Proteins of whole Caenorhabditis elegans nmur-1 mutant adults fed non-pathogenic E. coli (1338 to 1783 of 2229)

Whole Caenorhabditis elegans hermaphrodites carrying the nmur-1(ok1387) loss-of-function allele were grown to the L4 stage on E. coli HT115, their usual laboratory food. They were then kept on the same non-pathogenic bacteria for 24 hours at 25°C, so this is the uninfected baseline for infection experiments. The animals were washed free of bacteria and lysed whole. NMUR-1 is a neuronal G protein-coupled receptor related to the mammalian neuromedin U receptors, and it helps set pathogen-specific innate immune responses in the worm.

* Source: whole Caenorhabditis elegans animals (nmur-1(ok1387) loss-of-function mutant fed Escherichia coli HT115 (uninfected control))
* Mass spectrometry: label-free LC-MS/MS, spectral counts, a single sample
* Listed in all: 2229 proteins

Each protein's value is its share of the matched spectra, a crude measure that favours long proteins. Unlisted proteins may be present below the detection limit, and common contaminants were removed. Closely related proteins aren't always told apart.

hpo-34 (ZM domain-containing protein): 120 ppm; gst-26 (Glutathione S-Transferase): 120 ppm; mag-1 (Protein mago nashi homolog): 120 ppm; lec-3 (Galectin): 120 ppm; CELE_T24C12.3 (PfkB domain-containing protein): 120 ppm; hsp-12.2 (Heat shock protein Hsp-12.2): 120 ppm; mrp-5 (Multidrug resistance-associated protein 5): 120 ppm; CELE_Y65B4A.8 (CTP_transf_like domain-containing protein): 120 ppm; noah-1 (NOmpA Homolog (Drosophila nompA: no mechanoreceptor potential A)): 120 ppm; CELE_R12E2.13 (MIR domain-containing protein): 120 ppm; kin-10 (Casein kinase II subunit beta): 120 ppm; cpg-1 (Chondroitin proteoglycan 1): 120 ppm; gst-39 (Glutathione S-Transferase): 120 ppm; nft-1 (Nitrilase and fragile histidine triad fusion protein NitFhit): 120 ppm; CELE_F20A1.1 (Secreted protein): 120 ppm; CELE_F54D5.4 (DUF19 domain-containing protein): 120 ppm; nduf-9 (NAD(P)-bd_dom domain-containing protein): 120 ppm; bca-2 (Carbonic anhydrase): 120 ppm; cyc-1 (Cytochrome c domain-containing protein): 120 ppm; amph-1 (AMPHiphysin homolog): 120 ppm; Y48B6A.1 (Ribosome biogenesis protein BOP1 homolog): 120 ppm.
CELE_E01G4.6 (CPG4 domain-containing protein): 120 ppm; mmaa-1 (Methylmalonic aciduria type A homolog, mitochondrial): 120 ppm; lmp-1 (LAMP family protein lmp-1): 120 ppm; mpst-1 (Putative thiosulfate sulfurtransferase mpst-1): 120 ppm; C01B4.6 (Aldose 1-epimerase): 120 ppm; tps-2 (Alpha,alpha-trehalose-phosphate synthase [UDP-forming] 2): 110 ppm; vha-2 (V-type proton ATPase 16 kDa proteolipid subunit c 2): 110 ppm; CELE_W04G3.5 (Pribosyltran_N domain-containing protein): 110 ppm; edc-4 (FHA domain-containing protein): 110 ppm; T03F6.3 (Glucosamine-6-phosphate deaminase): 110 ppm; C14B9.2 (Probable protein disulfide-isomerase A4): 110 ppm; B0491.5 (Complex I-B14.7): 110 ppm; CELE_F39B2.3 (PKS_ER domain-containing protein): 110 ppm; trm-1 (tRNA (guanine(26)-N(2))-dimethyltransferase): 110 ppm; dhp-1 (Dihydropyrimidinase 1): 110 ppm; fahd-1 (Oxaloacetate tautomerase fahd-1, mitochondrial): 110 ppm; CELE_ZC412.3 (Abnormal cell migration protein 18-like fibronectin type I domain-containing protein): 110 ppm; pdxk-1 (Pyridoxine kinase): 110 ppm; clec-209 (C-type lectin domain-containing protein): 110 ppm; CELE_Y41D4A.5 (Tyrosine-protein phosphatase): 110 ppm; grd-14 (GRounDhog (Hedgehog-like family)): 110 ppm.
ZK1073.1 (Uncharacterized protein ZK1073.1): 110 ppm; ucr-2.3 (Peptidase_M16 domain-containing protein): 110 ppm; tli-1 (ToLlIp homolog): 110 ppm; cest-32 (Carboxylic ester hydrolase): 110 ppm; CELE_T24A6.20 (Acetyltransf_18 domain-containing protein): 110 ppm; nep-22 (NEPrilysin metallopeptidase family): 110 ppm; glh-2 (ATP-dependent RNA helicase glh-2): 110 ppm; skr-2 (Skp1-related protein): 110 ppm; snb-1 (Synaptobrevin-1): 110 ppm; bas-1 (Biogenic Amine Synthesis related): 110 ppm; cah-3 (Putative carbonic anhydrase 3): 110 ppm; hsb-1 (Heat Shock factor Binding protein): 110 ppm; pqn-83 (CX domain-containing protein): 110 ppm; CELE_Y18D10A.11 (Dynein regulatory complex subunit 4): 110 ppm; CELE_Y54E5A.5 (Polysaccharide biosynthesis domain-containing protein): 110 ppm; sec-24.2 (Yeast SEC homolog): 110 ppm; snx-1 (PX domain-containing protein): 110 ppm; cox-6A (Cytochrome c oxidase subunit 6A, mitochondrial): 110 ppm; clik-2 (Calponin-like protein clik-2): 110 ppm; tag-10 (Protein TolB): 110 ppm; CELE_F35F10.5 (DUF19 domain-containing protein): 110 ppm.
mup-4 (Transmembrane matrix receptor MUP-4): 110 ppm; dod-19 (Downstream Of DAF-16 (Regulated by DAF-16)): 110 ppm; vps-32.1 (Related to yeast Vacuolar Protein Sorting factor): 110 ppm; rpac-40 (RPOLD domain-containing protein): 110 ppm; drr-2 (RRM domain-containing protein): 110 ppm; hsp-16.48 (Heat shock protein Hsp-16.48/Hsp-16.49): 110 ppm; C05D11.5 (Putative hydroxypyruvate isomerase): 110 ppm; CELE_Y22D7AR.10 (Toxin): 110 ppm; ned-8 (Ubiquitin-like protein NEDD8): 110 ppm; grd-10 (Ground-like domain-containing protein): 110 ppm; epn-1 (ENTH domain-containing protein): 110 ppm; F36G3.2 (Uncharacterized protein F36G3.2): 110 ppm; szy-2 (Suppressor of ZYg-1): 110 ppm; ger-1 (GDP-L-fucose synthase): 110 ppm; CELE_K01D12.15 (DNA-binding protein): 110 ppm; CELE_W03F8.4 (EKC/KEOPS complex subunit TPRKB): 110 ppm; lys-8 (LYSozyme): 110 ppm; mek-5 (KH domain-containing protein): 110 ppm; cth-1 (Gamma-cystathionase): 100 ppm; lpd-7 (Pescadillo homolog): 100 ppm; vps-25 (ESCRT-II complex subunit VPS25): 100 ppm.
fmo-2 (Dimethylaniline monooxygenase): 100 ppm; cox-4 (Cytochrome OXidase assembly protein): 100 ppm; W09H1.5 (Enoyl-[acyl-carrier-protein] reductase, mitochondrial): 100 ppm; C10C5.4 (N-acyl-L-amino-acid amidohydrolase): 100 ppm; mtrr-1 (Methionine synthase reductase): 100 ppm; C44B7.5 (Uncharacterized protein C44B7.5): 100 ppm; hoe-1 (Zinc phosphodiesterase ELAC protein 2 homolog): 100 ppm; CELE_F45F2.9 (5'-deoxynucleotidase HDDC2): 100 ppm; CELE_F54E2.1 (CUB_2 domain-containing protein): 100 ppm; CELE_F28H7.3 (Lipase_3 domain-containing protein): 100 ppm; cchl-1 (Probable holocytochrome-c-type synthase): 100 ppm; CELE_D1054.8 (DeHydrogenases, Short chain): 100 ppm; rpoa-1 (DNA-directed RNA polymerase subunit): 100 ppm; CELE_D1086.7 (CW domain-containing protein): 100 ppm; rps-30 (40S ribosomal protein S30): 100 ppm; dcap-1 (mRNA-decapping enzyme 1): 100 ppm; prp-21 (Pre-RNA processing 21): 100 ppm; acs-5 (Fatty Acid CoA Synthetase family): 100 ppm; oxy-5 (Uncharacterized protein): 100 ppm; Y53F4B.39 (Beta-lactamase-like protein 2 homolog): 100 ppm; nas-11 (Zinc metalloproteinase nas-11): 100 ppm.
sdhb-1 (Succinate dehydrogenase [ubiquinone] iron-sulfur subunit, mitochondrial): 100 ppm; prmt-7 (Protein arginine N-methyltransferase 7): 100 ppm; swsn-1 (SANT domain-containing protein): 97 ppm; mai-2 (ATPase inhibitor mai-2, mitochondrial): 97 ppm; C33A12.3 (UPF0462 protein C4orf33 homolog): 97 ppm; F46B6.12 (UPF0587 protein F46B6.12): 97 ppm; grd-3 (Ground-like domain-containing protein): 97 ppm; csn-1 (COP9 signalosome complex subunit 1): 97 ppm; vpr-1 (Major sperm protein): 97 ppm; CELE_F55G11.4 (CUB_2 domain-containing protein): 97 ppm; emc-2 (ER membrane protein complex subunit 2): 97 ppm; CELE_F56F11.4 (AAA domain-containing protein): 97 ppm; spd-5 (Spindle-defective protein 5): 97 ppm; pinn-1 (Peptidyl-prolyl cis-trans isomerase): 97 ppm; CELE_Y34B4A.6 (DUF19 domain-containing protein): 97 ppm; his-71 (Histone H3.3 type 1): 97 ppm; C45G9.5 (Uncharacterized protein C45G9.5): 97 ppm; anat-1 (AANAT (Arylalkylamine N-AcetylTransferase) homolog): 97 ppm; crn-2 (Cell death-related nuclease 2): 97 ppm; C08E8.4 (DUF1768 domain-containing protein): 97 ppm; gpdh-3 (Probable glycerol-3-phosphate dehydrogenase, mitochondrial): 97 ppm.
clec-266 (C-type lectin domain-containing protein): 97 ppm; htz-1 (Histone H2A.V): 97 ppm; npp-12 (Nuclear Pore complex Protein): 97 ppm; rae-1 (mRNA export factor rae-1): 97 ppm; B0495.5 (Uncharacterized protein B0495.5): 97 ppm; atg-18 (Autophagy-related protein 18): 97 ppm; cyn-15 (PPIase cyclophilin-type domain-containing protein): 97 ppm; K07C11.7 (UPF0046 protein K07C11.7): 93 ppm; sma-1 (Spectrin beta chain): 93 ppm; phy-2 (Prolyl 4-hydroxylase subunit alpha-2): 93 ppm; haao-1 (3-hydroxyanthranilate 3,4-dioxygenase): 93 ppm; dpy-11 (Thioredoxin domain-containing protein): 93 ppm; CELE_Y41C4A.32 (WD_REPEATS_REGION domain-containing protein): 93 ppm; clec-223 (C-type LECtin): 93 ppm; CELE_T07D3.9 (HotDog ACOT-type domain-containing protein): 93 ppm; faah-4 (Monoglyceride lipase faah-4): 93 ppm; plk-1 (Serine/threonine-protein kinase plk-1): 93 ppm; erp-44.1 (Thioredoxin domain-containing protein): 93 ppm; sec-31 (WD_REPEATS_REGION domain-containing protein): 93 ppm; math-14 (MATH domain-containing protein): 93 ppm; CELE_R13H4.2 (Uncharacterized protein): 93 ppm.
mec-12 (Tubulin alpha-3 chain): 93 ppm; F33H2.3 (Acidic leucine-rich nuclear phosphoprotein 32-related protein 1): 93 ppm; fbxa-64 (F-box domain-containing protein): 93 ppm; rsp-6 (Probable splicing factor, arginine/serine-rich 6): 93 ppm; C11D2.7 (PUA domain-containing protein): 93 ppm; CELE_Y69A2AR.28 (PEST proteolytic signal-containing nuclear protein): 93 ppm; C17H12.8 (CUB_2 domain-containing protein): 90 ppm; sem-5 (Sex muscle abnormal protein 5): 90 ppm; raga-1 (RAs-related GTP-binding protein A): 90 ppm; ccdc-47 (Coiled-coil domain-containing protein 47): 90 ppm; CELE_ZK1321.4 (PDZ domain-containing protein): 90 ppm; akap-1 (KH domain-containing protein akap-1): 90 ppm; C34E7.4 (GM2 Activator Protein family member): 90 ppm; C01G5.5 (Aldo_ket_red domain-containing protein): 90 ppm; rpb-8 (Probable DNA-directed RNA polymerases I, II, and III subunit RPABC3): 90 ppm; mcm-5 (DNA replication licensing factor mcm-5): 90 ppm; ddb-1 (DNA damage-binding protein 1): 90 ppm; art-1 (Probable very-long-chain enoyl-CoA reductase art-1): 90 ppm; cec-5 (Chromo domain-containing protein): 90 ppm; ssp-31 (Sperm-specific class P protein 31): 90 ppm; ile-1 (ERGIC-53-like protein): 90 ppm.
vps-29 (Vacuolar protein sorting-associated protein 29): 90 ppm; emg-1 (Ribosomal RNA small subunit methyltransferase nep-1): 90 ppm; pus-1 (PseudoU_synth_1 domain-containing protein): 90 ppm; mvk-1 (MeValonate Kinase): 90 ppm; ttr-24 (TransThyretin-Related family domain): 90 ppm; C50F4.16 (Nudix hydrolase domain-containing protein): 90 ppm; spg-7 (AFG3-like protein spg-7): 90 ppm; C01G10.9 (Methylthioribose-1-phosphate isomerase): 90 ppm; prmt-5 (Protein arginine N-methyltransferase 5): 87 ppm; moag-4 (Modifier of protein aggregation 4): 87 ppm; argk-1 (Arginine kinase): 87 ppm; mtl-2 (Metallothionein-2): 87 ppm; ntl-9 (CCR4-NOT transcription complex subunit 9): 87 ppm; glod-4 (Glyoxalase 1): 87 ppm; acin-1 (ACINus (Mammalian Apoptotic Chromatin condensation Inducer in the Nucleus) homolog): 87 ppm; C14H10.3 (Pyridoxal-dependent decarboxylase domain-containing protein 1): 87 ppm; sup-26 (SUPpressor): 87 ppm; gst-6 (Probable glutathione S-transferase 6): 87 ppm; rpb-4 (RPOL4c domain-containing protein): 87 ppm; nuo-6 (Complex I-B15): 87 ppm; alh-11 (Aldedh domain-containing protein): 84 ppm.
cdc-42 (Cell division control protein 42 homolog): 84 ppm; did-2 (Doa4-Independent Degradation, homologous to yeast Did2): 84 ppm; cor-1 (Coronin-like protein cor-1): 84 ppm; CELE_Y23H5B.5 (U3 small nucleolar RNA-associated protein 15 homolog): 84 ppm; prmt-9 (PRotein arginine MethylTransferase): 84 ppm; ufd-2 (Ubiquitin conjugation factor E4 ufd-2): 84 ppm; moma-1 (MICOS complex subunit MIC27): 84 ppm; CELE_F42C5.9 (PH domain-containing protein): 84 ppm; tag-273 (LIM zinc-binding domain-containing protein): 84 ppm; CELE_F38B6.4 (Trifunctional purine biosynthetic protein adenosine-3): 84 ppm; let-711 (CCR4-NOT transcription complex subunit let-711): 84 ppm; CELE_F55B11.4 (UPAR/Ly6 domain-containing protein): 84 ppm; ZK1320.2 (Uncharacterized protein ZK1320.2): 84 ppm; ipp-5 (Probable type I inositol 1,4,5-trisphosphate 5-phosphatase): 84 ppm; cfim-1 (Cleavage and polyadenylation specificity factor subunit 5): 84 ppm; CELE_Y34B4A.9 (DUF19 domain-containing protein): 84 ppm; atad-3 (ATPase family AAA domain-containing protein 3): 84 ppm; CELE_F13H8.3 (IU_nuc_hydro domain-containing protein): 84 ppm; cpr-1 (Gut-specific cysteine proteinase): 84 ppm; CELE_T24H7.3 (DUF727 domain-containing protein): 84 ppm; hat-1 (Histone acetyltransferase type B catalytic subunit): 84 ppm.
CELE_F46G10.1 (BTB domain-containing protein): 84 ppm; pho-11 (Putative acid phosphatase 11): 81 ppm; B0035.3 (Macro domain-containing protein): 81 ppm; far-3 (Fatty Acid/Retinol binding protein): 81 ppm; CELE_F35D11.4 (CYTH domain-containing protein): 81 ppm; rab-5 (RAB family): 81 ppm; zig-11 (Ig-like domain-containing protein): 81 ppm; CELE_F13G3.10 (HYPK_UBA domain-containing protein): 81 ppm; C37H5.13 (Acyl-coenzyme A thioesterase 8): 81 ppm; clec-85 (C-type lectin domain-containing protein): 81 ppm; ttr-6 (TransThyretin-Related family domain): 81 ppm; CELE_Y10G11A.1 (5'-nucleotidase): 81 ppm; clec-83 (C-type lectin domain-containing protein): 81 ppm; rsks-1 (Ribosomal protein S6 kinase beta): 81 ppm; ttll-12 (Tubulin--tyrosine ligase-like protein 12): 81 ppm; C49C3.4 (EGF-like domain-containing protein): 77 ppm; C06E1.9 (Uncharacterized protein C06E1.9): 77 ppm; ndx-7 (Putative nudix hydrolase 7): 77 ppm; E02H1.6 (Adenylate kinase isoenzyme 6 homolog): 77 ppm; npp-23 (Nuclear Pore complex Protein): 77 ppm; CELE_Y82E9BR.14 (GLTP domain-containing protein): 77 ppm.
ndua-12 (Probable NADH dehydrogenase [ubiquinone] 1 alpha subcomplex subunit 12): 77 ppm; ensa-1 (ENdoSulfine Alpha): 77 ppm; rrsr-1 (Ribosome biogenesis regulatory protein homolog): 77 ppm; ssp-10 (Sperm-specific class P protein 10): 77 ppm; sysm-1 (SYstemic Stress signaling Mediator): 77 ppm; dnj-7 (DNaJ domain (Prokaryotic heat shock protein)): 77 ppm; CELE_F17E9.4 (TransThyretin-Related family domain): 77 ppm; atg-4.1 (Cysteine protease atg-4.1): 77 ppm; ula-1 (NEDD8-activating enzyme E1 regulatory subunit): 77 ppm; CELE_T02H6.11 (Complex III subunit VII): 77 ppm; aman-1 (Alpha-mannosidase): 77 ppm; ndua-5 (Probable NADH dehydrogenase [ubiquinone] 1 alpha subcomplex subunit 5): 77 ppm; air-1 (Non-specific serine/threonine protein kinase): 77 ppm; npp-8 (Nuclear Pore complex Protein): 77 ppm; kgb-1 (GLH-binding kinase 1): 77 ppm; CELE_R119.3 (DeHydrogenases, Short chain): 77 ppm; CELE_F52E4.5 (Fucose-specific lectin): 77 ppm; acox-1.5 (Probable acyl-coenzyme A oxidase acox-1.5): 74 ppm; cat-4 (GTP cyclohydrolase 1): 74 ppm; CELE_R08E5.3 (Methyltranfer_dom domain-containing protein): 74 ppm; CELE_Y73E7A.1 (Coiled-coil domain-containing protein): 74 ppm.
dod-17 (CUB_2 domain-containing protein): 74 ppm; CELE_F49C12.7 (CHK domain-containing protein): 74 ppm; gst-13 (Glutathione S-Transferase): 74 ppm; CELE_F49D11.10 (WD_REPEATS_REGION domain-containing protein): 74 ppm; CELE_ZK228.4 (N-acetyltransferase domain-containing protein): 74 ppm; frh-1 (Frataxin, mitochondrial): 74 ppm; T26C12.1 (2-hydroxyacyl-CoA lyase 2): 74 ppm; vars-1 (Valyl-tRNA synthetase): 74 ppm; fln-2 (FiLamiN (Actin binding protein) homolog): 74 ppm; cpz-2 (Cathepsin X): 74 ppm; C39B5.5 (Cystatin): 74 ppm; tag-96 (GHMP_kinases_C domain-containing protein): 74 ppm; hgrs-1 (Hepatocyte growth factor-regulated tyrosine kinase substrate): 74 ppm; C01G6.3 (Lipoprotein): 74 ppm; CELE_T05H10.1 (USP domain-containing protein): 74 ppm; CELE_T19D12.4 (VWFA domain-containing protein): 71 ppm; tin-44 (Probable mitochondrial import inner membrane translocase subunit tin-44): 71 ppm; skr-10 (Skp1-related protein): 71 ppm; npp-10 (Nuclear pore complex protein Nup98-Nup96): 71 ppm; srap-1 (Serine Rich Adhesion Protein-like): 71 ppm; SRP54 (Signal recognition particle 54 kDa protein): 71 ppm.
pgam-5 (Serine/threonine-protein phosphatase Pgam5, mitochondrial): 71 ppm; F59B2.3 (N-acetylglucosamine-6-phosphate deacetylase): 71 ppm; snap-1 (SNAP (Soluble NSF Attachment Protein) homolog): 71 ppm; spl-1 (Sphingosine-1-phosphate lyase): 71 ppm; hsp-17 (SHSP domain-containing protein): 71 ppm; nduf-7 (Probable NADH dehydrogenase [ubiquinone] iron-sulfur protein 7, mitochondrial): 71 ppm; CELE_W02D7.4 (aralkylamine N-acetyltransferase): 71 ppm; B0513.4 (Transposase): 71 ppm; CELE_K05C4.5 (WD_REPEATS_REGION domain-containing protein): 71 ppm; rab-10 (Ras-related protein Rab-10): 71 ppm; hrpu-2 (Heterogeneous nuclear RibonucleoProtein U): 71 ppm; alh-5 (Aldehyde dehydrogenase): 71 ppm; CELE_Y63D3A.7 (Complex I-B8): 71 ppm; csn-3 (COP9 signalosome complex subunit 3): 71 ppm; CELE_Y97E10AR.6 (BSD domain-containing protein): 71 ppm; F32A5.4 (Uncharacterized protein F32A5.4): 71 ppm; mrps-2 (Mitochondrial Ribosomal Protein, Small): 71 ppm; cec-1 (Chromo domain-containing protein cec-1): 71 ppm; ssp-16 (Sperm-specific class P protein 16): 71 ppm; trx-2 (Probable thioredoxin-2): 71 ppm; CELE_F52A8.1 (Uncharacterized protein): 71 ppm.
pat-12 (Protein pat-12): 68 ppm; C47B2.2 (Phosphoribosyltransferase domain-containing protein): 68 ppm; CELE_F08F3.4 (Epimerase domain-containing protein): 68 ppm; nex-3 (Annexin): 68 ppm; bicd-1 (Protein bicaudal D homolog): 68 ppm; mppb-1 (Mitochondrial-processing peptidase subunit beta): 68 ppm; cyn-6 (Peptidyl-prolyl cis-trans isomerase 6): 68 ppm; CELE_W02H5.8 (ATP-dependent dihydroxyacetone kinase): 68 ppm; let-630 (Small ribosomal subunit protein mS39): 68 ppm; tag-335 (Mannose-1-phosphate guanylyltransferase catalytic subunit beta): 68 ppm; pfkb-1.2 (6-phosphofructo-2-kinase/fructose-2,6-bisphosphatase): 68 ppm; CELE_F10E7.5 (Ribosome assembly factor mrt4): 68 ppm; dhs-3 (Protein dhs-3): 68 ppm; fat-2 (Delta(12) fatty acid desaturase fat-2): 68 ppm; cul-1 (Cullin-1): 68 ppm; pcyt-2.1 (CTP_transf_like domain-containing protein): 68 ppm; nxt-1 (NTF2-related export protein): 68 ppm; mlc-2 (Myosin regulatory light chain 2): 68 ppm; elo-1 (Long chain fatty acid elongase 1): 68 ppm; CELE_F54F7.3 (DUF19 domain-containing protein): 68 ppm; gsnl-1 (Gelsolin-like protein 1): 68 ppm.
nmrk-1 (Molybdopterin synthase catalytic subunit): 68 ppm; CELE_F49C12.9 (UBA domain-containing protein): 68 ppm; sdz-24 (OB domain-containing protein): 68 ppm; hpo-18 (ATP synthase subunit epsilon, mitochondrial): 68 ppm; alh-4 (Aldehyde dehydrogenase): 68 ppm; CELE_T28H10.3 (Legumain): 64 ppm; ubxn-3 (UBX domain-containing protein 3): 64 ppm; ppk-2 (PIPK domain-containing protein): 64 ppm; hxk-2 (Phosphotransferase): 64 ppm; tbcb-1 (Tubulin-specific chaperone B): 64 ppm; lin-40 (DIOX_N domain-containing protein): 64 ppm; mev-1 (Succinate dehydrogenase cytochrome b560 subunit, mitochondrial): 64 ppm; metl-1 (tRNA (guanine-N(7)-)-methyltransferase): 64 ppm; elpc-1 (Elongator complex protein 1): 64 ppm; let-716 (rRNA biogenesis protein RRP5): 64 ppm; erp-44.2 (Endoplasmic reticulum resident protein 44.2): 64 ppm; kin-1 (cAMP-dependent protein kinase catalytic subunit): 64 ppm; C35A5.8 (Exportin-7): 64 ppm; T24H10.1 (Putative transcription elongation factor S-II): 64 ppm; CELE_W01F3.2 (Uncharacterized protein): 64 ppm; golg-4 (GRIP domain-containing protein): 64 ppm.
smc-3 (Structural maintenance of chromosomes protein 3): 64 ppm; CELE_F20D6.11 (Rieske domain-containing protein): 64 ppm; goa-1 (Guanine nucleotide-binding protein G(o) subunit alpha): 64 ppm; npp-6 (Nuclear Pore complex Protein): 64 ppm; CELE_Y51H7C.13 (CC domain-containing protein): 64 ppm; CELE_D1086.10 (DUF281 domain-containing protein): 64 ppm; ZK512.7 (Uncharacterized protein ZK512.7): 64 ppm; akt-1 (Serine/threonine-protein kinase akt-1): 61 ppm; swsn-6 (SWI/SNF nucleosome remodeling complex component): 61 ppm; sec-11 (Signal peptidase complex catalytic subunit SEC11): 61 ppm; CELE_F01F1.15 (DUF3456 domain-containing protein): 61 ppm; CELE_T25G3.3 (60S ribosomal export protein NMD3): 61 ppm; CELE_F29C6.1 (TCTP domain-containing protein): 61 ppm; arx-6 (Probable actin-related protein 2/3 complex subunit 4): 61 ppm; natc-2 (N-acetyltransferase domain-containing protein): 61 ppm; pqn-27 (Prion-like-(Q/N-rich)-domain-bearing protein): 61 ppm; srp-1 (SERPIN domain-containing protein): 61 ppm; mrps-22 (Mitochondrial Ribosomal Protein, Small): 61 ppm; ufc-1 (Ubiquitin-fold modifier-conjugating enzyme 1): 61 ppm; txt-17 (Transcellular chaperone signaling (X)cross tissue): 61 ppm; hda-1 (Histone deacetylase 1): 61 ppm.
K02C4.3 (Probable ubiquitin carboxyl-terminal hydrolase K02C4.3): 61 ppm; txdc-12.1 (Thioredoxin domain-containing protein): 61 ppm; CELE_Y54E10A.6 (B3_4 domain-containing protein): 61 ppm; cisd-3.2 (CDGSH Iron Sulfur Domain protein homolog): 61 ppm; CELE_F08F8.7 (Ribulose-phosphate 3-epimerase): 61 ppm; drh-3 (Dicer Related Helicase): 61 ppm; CELE_F19C7.1 (Secreted protein): 61 ppm; ttr-18 (TransThyretin-Related family domain): 61 ppm; C34B2.8 (Complex I-B16.6): 61 ppm; CELE_F42G8.10 (Complex I-ESSS): 61 ppm; istr-1 (IST1 homolog): 61 ppm; fard-1 (Fatty acyl-CoA reductase): 61 ppm; CELE_T10H10.2 (Sulfhydryl oxidase): 61 ppm; pab-2 (Polyadenylate-binding protein): 61 ppm; bpnt-1 (3'(2'), 5'-BisPhosphate NucleoTidase 1 homolog): 61 ppm; CELE_F25G6.9 (Signal recognition particle 14 kDa protein): 58 ppm; phip-1 (Protein HIstidine Phosphatase): 58 ppm; C43E11.9 (60S ribosome subunit biogenesis protein NIP7 homolog): 58 ppm; clec-41 (C-type LECtin): 58 ppm; CELE_F35F10.1 (PAW domain-containing protein): 58 ppm; mrps-28 (Mitochondrial Ribosomal Protein, Small): 58 ppm.
R107.2 (ATP-dependent (S)-NAD(P)H-hydrate dehydratase): 58 ppm; skpo-3 (ShKT domain-containing protein): 58 ppm; C14F11.4 (AIP3 domain-containing protein): 58 ppm; sod-4 (Superoxide dismutase): 58 ppm; adr-1 (A-to-I RNA editing regulator adr-1): 58 ppm; hda-5 (Hist_deacetyl domain-containing protein): 58 ppm; CELE_ZK742.3 (Oxidored_FMN domain-containing protein): 58 ppm; metr-1 (Probable methionine synthase): 58 ppm; arx-7 (Actin-related protein 2/3 complex subunit 5): 58 ppm; ctl-2 (Peroxisomal catalase 1): 58 ppm; clp-1 (Calpain clp-1): 58 ppm; ndub-7 (NADH dehydrogenase [ubiquinone] 1 beta subcomplex subunit 7): 58 ppm; baf-1 (Barrier-to-autointegration factor 1): 58 ppm; ZK1320.3 (Uncharacterized protein ZK1320.3): 58 ppm; gstk-1 (Glutathione S-transferase kappa 1): 58 ppm; mlc-4 (Myosin regulatory light chain): 55 ppm; misc-1 (Mitochondrial 2-oxoglutarate/malate carrier protein): 55 ppm; acs-14 (Fatty Acid CoA Synthetase family): 55 ppm; ctsa-4.1 (Serine carboxypeptidase ctsa-4.1): 55 ppm; npp-7 (Nuclear Pore complex Protein): 55 ppm; CELE_Y42H9AR.1 (GRASP55_65 domain-containing protein): 55 ppm.
CELE_Y105C5A.8 (DUF19 domain-containing protein): 55 ppm; cgp-1 (GTP-binding protein cgp-1): 55 ppm; uba-5 (Ubiquitin-like modifier-activating enzyme 5): 55 ppm; gbf-1 (Golgi-specific brefeldin A-resistance guanine nucleotide exchange factor 1 homolog): 55 ppm; emb-5 (Suppressor of Ty 6 homolog): 55 ppm; lap-1 (Leucine aminopeptidase 1): 55 ppm; CELE_K01C8.1 (Threonine ammonia-lyase): 55 ppm; ragc-1 (RAs-related GTP binding protein C homolog): 55 ppm; ech-2 (Enoyl-CoA Hydratase): 55 ppm; mix-1 (Mitotic chromosome and X-chromosome-associated protein mix-1): 55 ppm; noah-2 (NOmpA Homolog (Drosophila nompA: no mechanoreceptor potential A)): 55 ppm; C35D10.6 (Aldo_ket_red domain-containing protein): 55 ppm; asb-1 (ATP synthase F(0) complex subunit B1, mitochondrial): 55 ppm; rsp-1 (Probable splicing factor, arginine/serine-rich 1): 55 ppm; tcer-1 (WW domain-containing protein): 55 ppm; nsf-1 (Vesicle-fusing ATPase): 55 ppm; CELE_Y55F3AR.2 (Thioredoxin domain-containing protein): 55 ppm; nprt-1 (Nicotinate phosphoribosyltransferase): 55 ppm; CELE_R12C12.5 (Charged multivesicular body protein 4b): 55 ppm; tomm-20 (Mitochondrial import receptor subunit TOM20 homolog): 55 ppm; far-5 (Fatty Acid/Retinol binding protein): 55 ppm.
C25H3.9 (Complex I-SGDH): 55 ppm; wrk-1 (Wrapper/Rega-1/Klingon homolog): 55 ppm; CELE_Y47G6A.18 (Golgi phosphoprotein 3 homolog sauron): 55 ppm; CELE_Y54H5A.1 (WD_REPEATS_REGION domain-containing protein): 55 ppm; gyg-2 (GlYcoGenin like): 52 ppm; CELE_F40G9.17 (ANK_REP_REGION domain-containing protein): 52 ppm; CELE_T12B3.3 (GP-PDE domain-containing protein): 52 ppm; fkb-4 (Peptidylprolyl isomerase): 52 ppm; nduf-2.2 (Complex I-49kD): 52 ppm; fntb-1 (Protein farnesyltransferase subunit beta): 52 ppm; alg-1 (Protein argonaute): 52 ppm; pycr-4 (Putative pyrroline-5-carboxylate reductase 4): 52 ppm; CELE_Y73F8A.27 (2Fe-2S ferredoxin-type domain-containing protein): 52 ppm; gcp-2.1 (Glutamate carboxypeptidase 2 homolog): 52 ppm; ZK512.2 (Probable ATP-dependent RNA helicase DDX55 homolog): 52 ppm; COX2 (Cytochrome c oxidase polypeptide II): 52 ppm; K12H4.5 (Uncharacterized protein K12H4.5): 52 ppm; CELE_Y50D7A.10 (ADF-H domain-containing protein): 52 ppm; ran-5 (RanBD1 domain-containing protein): 52 ppm; mop-25.2 (MO25-like protein 2): 52 ppm; ptp-2 (Tyrosine-protein phosphatase non-receptor type ptp-2): 48 ppm.
CELE_K04C2.2 (DNA polymerase V): 48 ppm; crn-1 (Flap endonuclease 1): 48 ppm; isp-1 (Cytochrome b-c1 complex subunit Rieske, mitochondrial): 48 ppm; hcf-1 (Host cell factor homolog hcf-1): 48 ppm; decr-1.3 (Probable 2,4-dienoyl-CoA reductase 3 [(3E)-enoyl-CoA-producing]): 48 ppm.